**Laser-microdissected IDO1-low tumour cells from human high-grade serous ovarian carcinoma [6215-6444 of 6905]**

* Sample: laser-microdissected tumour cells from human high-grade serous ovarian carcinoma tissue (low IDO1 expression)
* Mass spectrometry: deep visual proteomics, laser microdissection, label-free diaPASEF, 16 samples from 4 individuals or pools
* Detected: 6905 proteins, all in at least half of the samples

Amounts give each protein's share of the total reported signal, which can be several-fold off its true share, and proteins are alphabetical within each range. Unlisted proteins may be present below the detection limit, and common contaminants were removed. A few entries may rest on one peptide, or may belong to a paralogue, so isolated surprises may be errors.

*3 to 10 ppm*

* AAR2
* AGAP1
* AKT1S1
* ANAPC2
* ANKRD22
* ANXA8
* AP5S1
* APOBR
* APOL1
* ARHGAP12
* ARHGAP32
* ARL6
* ARMC5
* ARMH3
* ARNT
* AS3MT
* ATP6V0C
* ATR
* B3GALT6
* B3GLCT
* B3GNT3
* B4GALT4
* BLTP1
* BLTP3A
* BNIP3L
* BRD1
* C12orf57
* C1RL
* C6
* C6orf136
* CA1
* CACTIN
* CARD16
* CCM2
* CD276
* CDCA3
* CDCA7L
* CDK18
* CENPH
* CENPV
* CEP192
* CEP43
* CES2
* CFAP144
* CHSY1
* CIP2A
* CLIC6
* CMIP
* CMTM4
* COA1
* COG3
* CRACDL
* CRADD
* CRLF3
* CYB5D2
* DDX11L8/DDX11
* DNAH9
* DNAJC1
* DOK1
* DUS1L
* DVL3
* DYNC2H1
* EAPP
* EHD3
* EIF2AK3
* ELF4
* ELMO2
* ELP5
* ENTPD5
* ESS2
* EVA1A
* FAM117B
* FAM169A
* FAM177A1
* FBP2
* FBXL19
* FBXO28
* FBXW11/BTRC
* GALNT14
* GBP5
* GIPC2
* GOLGA1
* GPATCH11
* GPM6B
* GTSE1
* GUF1
* HACE1
* HCK
* HERC2
* HK3
* HNRNPCL3/HNRNPCL1/HNRNPCL4
* HSPBAP1
* ICOSLG
* IFT20
* IFT52
* IFT57
* IGFALS
* IGHG3
* IGKV1D-33
* INPP5A
* IRS2
* ITGAL
* ITIH3
* ITPRIP
* KANSL2
* KAT8
* KLF5
* KMT2D
* KTI12
* LENG8
* LGALSL
* LPAR2
* LYRM2
* MALT1
* MAP4K2
* MAP4K3
* MBD4
* MED11
* MED18
* MED9
* MIB1
* MIGA1
* MINK1
* MPHOSPH6
* MRPL30
* MRPL33
* MRPS30
* MTO1
* MXRA7
* NAV3
* NCF1
* NCF2
* NDC80
* NDUFA1
* NEU3
* NFKBIE
* NME6
* NMRK1
* NRBF2
* NRP2
* NUF2
* PABIR2
* PARP2
* PCMTD2
* PCOLCE
* PDSS2
* PGM5
* PGS1
* PHPT1
* PIEZO1
* PIK3CB
* PIK3IP1
* PIP5K1C
* PLA2G4A
* PPM1H
* PRDM10
* PRDM2
* PRORP
* PTPN14
* PTPRJ
* PWWP2A
* PYGM
* QRSL1
* QSOX2
* RAD54L2
* RAI1
* RANGRF
* RELN
* RFXANK
* RGN
* RNF113A
* ROGDI
* RPP14
* SCD
* SDC2
* SENP2
* SEPSECS
* SH3BP4
* SHOC1
* SIDT2
* SIPA1L3
* SLC25A19
* SLC30A5
* SLC38A10
* SLC39A1
* SNX13
* SNX24
* SORBS3
* ST6GALNAC1
* STK10
* STRA6
* STS
* SYBU
* SYNGR1
* SZT2
* TAF1
* TANK
* TARS3
* TATDN3
* TBC1D2B
* TDRD7
* TFE3
* TLCD1
* TMEM120A
* TMPRSS3
* TMTC4
* TNRC6B
* TRIM32
* TRMT13
* TRMT61B
* TSPAN14
* TTC28
* TTC38
* TXNIP
* UBE3B
* UBN1
* UBTD2/UBTD1
* UCK1
* UNK
* VAMP2
* VILL
* VPS13D
* VWA1
* WASHC2A
* WDR48
* WDTC1
* WRAP53
* YTHDF1
* ZFAND6
* ZFYVE16